# Equus caballus AQP1 – Aquaporin-1 [F6WM25]

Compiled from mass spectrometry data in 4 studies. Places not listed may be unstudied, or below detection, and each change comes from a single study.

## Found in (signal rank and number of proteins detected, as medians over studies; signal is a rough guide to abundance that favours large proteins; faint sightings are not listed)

- deep digital flexor tendon [rank 220 of 3900 (1 study)]
- superficial digital flexor tendon [rank 300 of 4600 (1 study)]
- common digital extensor tendon [rank 830 of 3800 (1 study)]
- left atrium [rank 940 of 3100 (3 studies, 510 to 2000)]
- right atrium [rank 1200 of 3900 (2 studies, 670 to 1800)]
- left ventricle [rank 1300 of 3600 (2 studies, 960 to 1600)]
- right ventricle [rank 1900 of 4600 (1 study)]

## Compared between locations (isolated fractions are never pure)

- deep digital flexor tendon vs common digital extensor tendon, in Equus caballus: 4.5-fold higher (n=19)
- superficial digital flexor tendon vs common digital extensor tendon, in Equus caballus: 3.5-fold higher (n=19)